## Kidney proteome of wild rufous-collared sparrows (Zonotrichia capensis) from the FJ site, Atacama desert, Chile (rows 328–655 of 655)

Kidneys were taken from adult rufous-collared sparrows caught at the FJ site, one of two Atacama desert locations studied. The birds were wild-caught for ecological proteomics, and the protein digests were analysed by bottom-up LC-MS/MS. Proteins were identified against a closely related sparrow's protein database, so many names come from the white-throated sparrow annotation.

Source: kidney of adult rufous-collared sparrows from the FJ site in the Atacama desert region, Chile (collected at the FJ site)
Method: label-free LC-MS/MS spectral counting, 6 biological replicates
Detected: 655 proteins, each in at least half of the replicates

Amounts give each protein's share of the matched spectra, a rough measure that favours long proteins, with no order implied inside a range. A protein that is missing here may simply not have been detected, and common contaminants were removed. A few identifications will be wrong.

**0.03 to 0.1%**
ubiquitin-conjugating enzyme E2 variant 2 (XP_005479340.1); NADH dehydrogenase [ubiquinone] 1 beta subcomplex subunit 9 (XP_005479645.2); arginase-2, mitochondrial (XP_005479972.1); XP_005480040.1; calcineurin B homologous protein 1 (XP_005480080.1); XP_005480345.1; lumican (XP_005480732.1); decorin (XP_005480733.1); phosphate carrier protein, mitochondrial (XP_005480761.2); anterior gradient protein 2 homolog (XP_005480900.1); annexin A7 (XP_005481490.1); XP_005481522.1; XP_005481846.1; probable 2-ketogluconate reductase (XP_005481850.1); F-actin-capping protein subunit alpha-2 (XP_005482025.1); calponin-3 (XP_005482121.1); XP_005482162.1; UMP-CMP kinase (XP_005482293.1); enoyl-CoA hydratase domain-containing protein 2, mitochondrial (XP_005482325.2); XP_005482428.1; tubulin alpha-8 chain (XP_005482718.1); XP_005482946.1; 3'(2'),5'-bisphosphate nucleotidase 1 (XP_005483055.1); XP_005483056.1; XP_005483211.1; NADH dehydrogenase [ubiquinone] 1 beta subcomplex subunit 1 (XP_005483222.1); legumain (XP_005483227.1).
alpha-1-antitrypsin-like (XP_005483237.1); glutaredoxin-related protein 5, mitochondrial (XP_005483249.2); XP_005483433.1; 40S ribosomal protein S14 (XP_005483724.1); ganglioside GM2 activator (XP_005483737.1); clathrin interactor 1 (XP_005483773.1); XP_005483783.2; pterin-4-alpha-carbinolamine dehydratase 2 (XP_005483820.1); kynurenine/alpha-aminoadipate aminotransferase, mitochondrial (XP_005483857.1); mitochondrial import inner membrane translocase subunit Tim8 A (XP_005484598.1); ethanolamine-phosphate phospho-lyase (XP_005484740.1); XP_005484770.1; alcohol dehydrogenase 1 (XP_005484777.1); 60S ribosomal protein L35a isoform X2 (XP_005484952.1); heterogeneous nuclear ribonucleoprotein D-like (XP_005485404.1); thioredoxin reductase 3 (XP_005485452.1); annexin A5 (XP_005485667.1); XP_005485752.1; NADH dehydrogenase [ubiquinone] 1 subunit C2 (XP_005485880.1); catenin beta-1 (XP_005485896.1); XP_005485956.1; protein disulfide-isomerase A4 (XP_005485964.1); NADP-dependent malic enzyme (XP_005486002.1); heterogeneous nuclear ribonucleoprotein Q (XP_005486013.1); glutathione S-transferase 3 (XP_005486063.1); glutathione S-transferase-like (XP_005486065.1); XP_005486137.1.
histidine triad nucleotide-binding protein 1 (XP_005486282.1); XP_005486290.1; peptidyl-prolyl cis-trans isomerase D (XP_005486377.1); 40S ribosomal protein S13 (XP_005486670.1); proteasome subunit alpha type-1 (XP_005486720.1); glycine N-methyltransferase (XP_005486823.1); XP_005486931.1; myosin light chain 1/3, skeletal muscle isoform isoform X1 (XP_005486944.1); V-type proton ATPase subunit G 3 (XP_005487135.1); T-complex protein 1 subunit theta (XP_005487194.1); 40S ribosomal protein S7 (XP_005487287.1); von Willebrand factor A domain-containing protein 8 (XP_005487360.1); ATP synthase subunit f, mitochondrial (XP_005487483.1); ES1 protein homolog, mitochondrial-like (XP_005487582.1); dnaJ homolog subfamily A member 4 (XP_005487861.1); methylmalonyl-CoA epimerase, mitochondrial (XP_005487872.1); XP_005487954.1; transcription factor A, mitochondrial (XP_005488131.1); mitochondrial carnitine/acylcarnitine carrier protein (XP_005488422.1); hsc70-interacting protein (XP_005488714.2); ubiquitin-conjugating enzyme E2 L3 (XP_005488951.1); cathepsin Z (XP_005489111.1); tubulin beta-1 chain (XP_005489112.1); enoyl-CoA hydratase domain-containing protein 3, mitochondrial (XP_005489322.1); aldose 1-epimerase (XP_005489405.1); serine/arginine-rich splicing factor 7 (XP_005489407.1); UTP--glucose-1-phosphate uridylyltransferase (XP_005489434.1).
ras-related protein Rab-1A (XP_005489444.2); actin-related protein 2 isoform X1 (XP_005489449.1); XP_005490334.1; chloride intracellular channel protein 5 isoform X2 (XP_005490419.1); XP_005490424.1; XP_005490569.1; phytanoyl-CoA dioxygenase domain-containing protein 1 (XP_005490643.2); protein SET (XP_005490699.1); probable D-lactate dehydrogenase, mitochondrial, partial (XP_005490874.1); fatty acid-binding protein, liver (XP_005490901.1); heterogeneous nuclear ribonucleoprotein H3 (XP_005491090.1); NADH-cytochrome b5 reductase 2 (XP_005491138.1); XP_005491254.1; peptidyl-prolyl cis-trans isomerase FKBP1A (XP_005491284.1); polyubiquitin-C (XP_005491551.1); mitochondrial glutamate carrier 1 (XP_005491661.1); XP_005491729.1; thymosin beta-4 (XP_005491856.1); heat shock-related 70 kDa protein 2 (XP_005491870.1); 28S ribosomal protein S36, mitochondrial (XP_005492195.1); protein lin-7 homolog C (XP_005492378.1); phosphoserine aminotransferase (XP_005492462.1); 60S ribosomal protein L22 (XP_005492701.2); 60S ribosomal protein L10a (XP_005492907.2); coactosin-like protein (XP_005493075.1); cytochrome b-c1 complex subunit 8 (XP_005493116.1); T-complex protein 1 subunit eta (XP_005493323.2).
small nuclear ribonucleoprotein Sm D3 (XP_005493398.1); XP_005493470.1; 60S acidic ribosomal protein P0 (XP_005493516.1); cytochrome c oxidase subunit 6A1, mitochondrial (XP_005493549.2); XP_005493585.1; glyoxalase domain-containing protein 4 (XP_005493618.2); syntaxin-7 (XP_005493635.1); peroxisomal sarcosine oxidase (XP_005493726.1); NAD(P) transhydrogenase, mitochondrial isoform X1 (XP_005493779.1); 6-phosphogluconate dehydrogenase, decarboxylating (XP_005493876.1); nuclease-sensitive element-binding protein 1 isoform X1 (XP_005493976.1); GTP-binding nuclear protein Ran (XP_005494065.1); eukaryotic translation initiation factor 4H isoform X1 (XP_005494245.1); mitochondrial import inner membrane translocase subunit Tim13 (XP_005494277.1); non-histone chromosomal protein HMG-14, partial (XP_005494337.2); XP_005494409.1; ATP-citrate synthase isoform X2 (XP_005494430.1); 40S ribosomal protein S25 (XP_005494709.1); 60S ribosomal protein L11 (XP_005494742.2); XP_005494743.1; NAD-dependent protein deacetylase sirtuin-3, mitochondrial isoform X1 (XP_005494854.1); serine hydroxymethyltransferase, cytosolic (XP_005494944.1); septin-11 isoform X1 (XP_005495214.2); rhodopsin, GQ-coupled-like (XP_005495234.1); T-complex protein 1 subunit gamma (XP_005495376.1); platelet-activating factor acetylhydrolase IB subunit beta isoform X1 (XP_005495493.1); fatty acyl-CoA hydrolase precursor, medium chain-like (XP_005495554.2).
NADPH:adrenodoxin oxidoreductase, mitochondrial (XP_005495649.1); NADH dehydrogenase [ubiquinone] 1 beta subcomplex subunit 10 (XP_005495860.1); acylpyruvase FAHD1, mitochondrial (XP_005495875.2); V-type proton ATPase subunit G 1 (XP_005496048.1); ras GTPase-activating-like protein IQGAP1 (XP_005496060.1); heterochromatin protein 1-binding protein 3 (XP_005496290.1); XP_005496522.1; T-complex protein 1 subunit zeta (XP_005496749.1); elongation factor 1-gamma, partial (XP_005497725.1); ATP synthase subunit delta, mitochondrial (XP_005497789.1); XP_005497984.2; cytochrome b5, partial (XP_014119715.1); transthyretin (XP_014119726.1); ectonucleotide pyrophosphatase/phosphodiesterase family member 6 (XP_014120372.1); cordon-bleu protein-like 1 isoform X1 (XP_014120559.1); low-density lipoprotein receptor-related protein 2 (XP_014120585.1); cytosol aminopeptidase (XP_014121074.1); aspartyl aminopeptidase, partial (XP_014121161.1); XP_014121732.1; prohibitin-2 (XP_014121827.1); parathymosin (XP_014121911.1); XP_014122276.1; hydroxyacid oxidase 1 (XP_014122335.1); translationally-controlled tumor protein (XP_014122716.1); ankyrin-3 isoform X2 (XP_014123221.1); CDGSH iron-sulfur domain-containing protein 1 (XP_014123235.1); hypoxanthine-guanine phosphoribosyltransferase (XP_014123393.1).
SH3 domain-binding glutamic acid-rich-like protein (XP_014123403.1); GTP:AMP phosphotransferase AK3, mitochondrial isoform X1 (XP_014123435.1); NADH dehydrogenase [ubiquinone] flavoprotein 3, mitochondrial (XP_014123910.1); succinyl-CoA ligase (XP_014125610.1); collagen alpha-2(I) chain isoform X1 (XP_014125656.1); 4-hydroxyphenylpyruvate dioxygenase (XP_014125721.1); endoplasmic reticulum resident protein 29 (XP_014125733.1); ferritin heavy chain (XP_014125811.1); delta-aminolevulinic acid dehydratase (XP_014125966.1); NADH dehydrogenase [ubiquinone] 1 alpha subcomplex subunit 8 (XP_014125983.1); serine/arginine-rich splicing factor 1 (XP_014126048.1); dimethylglycine dehydrogenase, mitochondrial (XP_014126144.1); complement component 1 Q subcomponent-binding protein, mitochondrial, partial (XP_014127374.1); sarcosine dehydrogenase, mitochondrial (XP_014127574.1); ubiquitin-conjugating enzyme E2 N (XP_014127790.1); 40S ribosomal protein S16 (XP_014128077.1); FAD-dependent oxidoreductase domain-containing protein 1 (XP_014128156.1); lamin (XP_014128398.1); acyl-CoA dehydrogenase family member 9, mitochondrial-like (XP_014128446.1); hepatocyte growth factor-regulated tyrosine kinase substrate-like, partial (XP_014128666.1); mitochondrial dicarboxylate carrier (XP_014128667.1); L-xylulose reductase (XP_014128673.1); profilin-2 (XP_014128698.1); adenosylhomocysteinase 2 (XP_014128865.1); pro-cathepsin H (XP_014128946.1); regulator of chromosome condensation isoform X1 (XP_014129205.1); MAGUK p55 subfamily member 6 (XP_014129262.1).
drebrin-like protein, partial (XP_014129321.1); glutathione reductase, mitochondrial isoform X1 (XP_014129374.1); coiled-coil-helix-coiled-coil-helix domain-containing protein 2 (XP_014129458.1); NAD-dependent malic enzyme, mitochondrial (XP_014129754.1); tripeptidyl-peptidase 1 (XP_014129802.1); integrin-linked protein kinase (XP_014129803.1); alkaline phosphatase, tissue-nonspecific isozyme (XP_014129865.1); NADH dehydrogenase [ubiquinone] iron-sulfur protein 7, mitochondrial (XP_014129956.1); 40S ribosomal protein S15 (XP_014129960.1); heterogeneous nuclear ribonucleoprotein M (XP_014129994.1); tubulin beta-7 chain-like (XP_014130145.1); calumenin (XP_014130350.1); thioredoxin-like protein 1 (XP_014130405.1); LOW QUALITY PROTEIN: neuroblast differentiation-associated protein AHNAK-like, partial (XP_014130654.1); 2-oxoisovalerate dehydrogenase subunit alpha, mitochondrial, partial (XP_014130870.1); caldesmon isoform X1 (XP_014131435.1); XP_014131524.1; dihydropyrimidine dehydrogenase (XP_014131534.1).

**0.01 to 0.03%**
hemoglobin alpha A subunit (AIL33606.1); transthyretin-like (XP_005479322.1); beta-lactamase-like protein 2 (XP_005479419.1); enhancer of rudimentary homolog (XP_005479995.1); 26S protease regulatory subunit 6A (XP_005480159.1); xylulose kinase (XP_005480500.1); sorcin (XP_005480513.1); cysteine and glycine-rich protein 2 isoform X2 (XP_005480681.1); XP_005480756.1; XP_005481167.1; ribosyldihydronicotinamide dehydrogenase [quinone], partial (XP_005481747.2); XP_005481857.1; lambda-crystallin homolog (XP_005482593.1); radixin isoform X1 (XP_005482602.1); aldose reductase-like isoform X2 (XP_005482717.1); myotrophin (XP_005482822.1); wee1-like protein kinase 2 isoform X1 (XP_005482828.1).
interferon alpha-inducible protein 27-like protein 2B (XP_005482965.1); 3-hydroxyanthranilate 3,4-dioxygenase (XP_005483133.1); XP_005483305.1; ATP-dependent Clp protease ATP-binding subunit clpX-like, mitochondrial (XP_005483534.2); XP_005483740.1; XP_005484432.1; high mobility group protein B3 (XP_005484545.1); PDZ and LIM domain protein 5 isoform X2 (XP_005484672.1); aminoacyl tRNA synthase complex-interacting multifunctional protein 1 isoform X1 (XP_005484751.1); LETM1 and EF-hand domain-containing protein 1, mitochondrial (XP_005485776.1); 60S ribosomal protein L31 (XP_005486492.2); myosin regulatory light chain 2, smooth muscle minor isoform-like (XP_005486728.1); gamma-soluble NSF attachment protein (XP_005486763.1); tubulin beta-6 chain (XP_005486771.2); acylphosphatase-2, partial (XP_005486910.1); actin-related protein 2/3 complex subunit 5 (XP_005487105.1); laminin subunit gamma-1 (XP_005487114.1).
14-3-3 protein theta (XP_005487266.1); isoamyl acetate-hydrolyzing esterase 1 homolog (XP_005487268.1); 40S ribosomal protein S15a (XP_005487746.1); plastin-3 isoform X1 (XP_005488231.1); XP_005488482.1; tropomyosin beta chain isoform X3 (XP_005488822.1); proteasome subunit alpha type-7 (XP_005489125.2); vigilin (XP_005489569.1); guanine deaminase (XP_005489692.1); nuclear transport factor 2 (XP_005489950.1); XP_005490022.2; 60S ribosomal protein L24 (XP_005490454.1); endonuclease G, mitochondrial (XP_005490636.2); XP_005490902.1; ribose-5-phosphate isomerase (XP_005490907.1); protein-glutamine gamma-glutamyltransferase 2 (XP_005491392.2); UV excision repair protein RAD23 homolog B (XP_005491419.1).
serine/threonine-protein kinase OSR1 (XP_005491480.1); actin-related protein 2/3 complex subunit 3 (XP_005491578.2); serine--tRNA ligase, cytoplasmic (XP_005492488.1); ladinin-1 (XP_005492510.1); XP_005492516.1; XP_005492794.1; glutaminase kidney isoform, mitochondrial (XP_005492821.2); catenin alpha-1 isoform X1 (XP_005493167.1); adapter molecule crk isoform X1 (XP_005493691.1); 14-3-3 protein epsilon (XP_005493692.1); XP_005494227.1; XP_005494729.1; hydroxymethylglutaryl-CoA lyase, mitochondrial (XP_005494782.2); epidermal differentiation-specific protein-like (XP_005495035.1); XP_005495084.1; XP_005495118.1; XP_005495604.1.
peptidyl-prolyl cis-trans isomerase FKBP3 (XP_005495635.1); polypyrimidine tract-binding protein 1 isoform X1 (XP_005495811.1); APOBEC1 complementation factor (XP_005495949.1); XP_005495958.1; collagen alpha-2(VI) chain isoform X1 (XP_005496088.1); formimidoyltransferase-cyclodeaminase (XP_005496090.1); XP_005496308.1; 26S protease regulatory subunit 8 (XP_005496491.1); acyl-CoA synthetase family member 3, mitochondrial (XP_005497166.1); 40S ribosomal protein S11 (XP_005497335.2); XP_005497469.1; small nuclear ribonucleoprotein Sm D2 (XP_005497742.2); 40S ribosomal protein S27, partial (XP_005497859.1); sorting nexin-12 (XP_005497977.2); vitamin D3 hydroxylase-associated protein-like (XP_014119317.1); protein NDRG1 (XP_014119916.1); chromogranin-A (XP_014120012.1).
sorbin and SH3 domain-containing protein 2 isoform X1 (XP_014120319.1); XP_014121220.1; T-complex protein 1 subunit delta (XP_014122388.1); bifunctional purine biosynthesis protein PURH (XP_014122461.1); laminin subunit alpha-2 isoform X1 (XP_014123021.1); collagen alpha-1(IV) chain (XP_014123183.1); tricarboxylate transport protein, mitochondrial (XP_014123872.1); EH domain-containing protein 4 (XP_014123968.1); dynamin-like 120 kDa protein, mitochondrial (XP_014124264.1); tRNA-splicing ligase RtcB homolog (XP_014125473.1); NSFL1 cofactor p47 (XP_014125503.1); stomatin-like protein 2, mitochondrial (XP_014125873.1); probable beta-D-xylosidase 2 (XP_014126311.1); isobutyryl-CoA dehydrogenase, mitochondrial (XP_014126504.1); gamma-glutamyltransferase 5, partial (XP_014126999.1); 60S ribosomal protein L23a (XP_014127235.1); galactokinase (XP_014127525.1).
protein 4.1 isoform X12 (XP_014127595.1); lamin-B2 (XP_014127640.1); bifunctional coenzyme A synthase, partial (XP_014127724.1); T-complex protein 1 subunit beta (XP_014128176.1); poly(rC)-binding protein 3 isoform X1 (XP_014128899.1); proline synthase co-transcribed bacterial homolog protein (XP_014128977.1); cytochrome b-c1 complex subunit 10 (XP_014129046.1); XP_014129418.1; complement C3 (XP_014129558.1); cysteine sulfinic acid decarboxylase-like (XP_014130097.1); heterogeneous nuclear ribonucleoprotein C-like, partial (XP_014130378.1); basement membrane-specific heparan sulfate proteoglycan core protein, partial (XP_014130418.1); 39S ribosomal protein L9, mitochondrial (XP_014130698.1); prostaglandin E synthase 3 (XP_014130712.1); peptidyl-prolyl cis-trans isomerase F, mitochondrial (XP_014131227.1).

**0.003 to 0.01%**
mitochondrial import receptor subunit TOM70 (XP_005487186.1); probable ATP-dependent RNA helicase DDX17 (XP_005488677.1); XP_005492269.1; alpha-2-macroglobulin-like (XP_014129263.1).